Streptomyces coelicolor diacetyl reductase [(S)-acetoin forming] (SCO0256)

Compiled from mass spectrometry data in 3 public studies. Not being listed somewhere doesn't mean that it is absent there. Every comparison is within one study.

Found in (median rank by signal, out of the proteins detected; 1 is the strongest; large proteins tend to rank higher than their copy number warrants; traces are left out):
cultured cells: no. 840 of 2000 (3 studies, 690 to 1300)

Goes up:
Streptomyces coelicolor colonies grown on SFM agar | strain 2H1A vs wild type | 2.3x (n=3)
Streptomyces coelicolor colonies grown on SFM agar | strain 2H1I vs wild type | 19x (n=3)
Streptomyces coelicolor colonies grown on SFM agar | strain 8H1B vs wild type | 8.4x (n=3)
Streptomyces coelicolor colonies grown on SFM agar | strain 9H1B vs wild type | 2.6x (n=3)

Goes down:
Streptomyces coelicolor colonies grown on SFM agar | strain 9H1A vs wild type | 2.7x (n=3)